# Leishmania donovani 1,2-dihydroxy-3-keto-5-methylthiopentene dioxygenase (LDBPK_200980)

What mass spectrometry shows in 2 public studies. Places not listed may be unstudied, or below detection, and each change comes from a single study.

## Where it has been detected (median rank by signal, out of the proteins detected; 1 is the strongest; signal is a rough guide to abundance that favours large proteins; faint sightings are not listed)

- cultured cells — no. 640 of 5800 (2 studies, 530 to 740)
- axenic amastigotes — no. 460 of 2500 (1 study)

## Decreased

- 48 h putrescine starvation vs putrescine-supplemented 0 h — Leishmania donovani ornithine decarboxylase deletion (del-odc) promastigotes — 1.6x (n=3)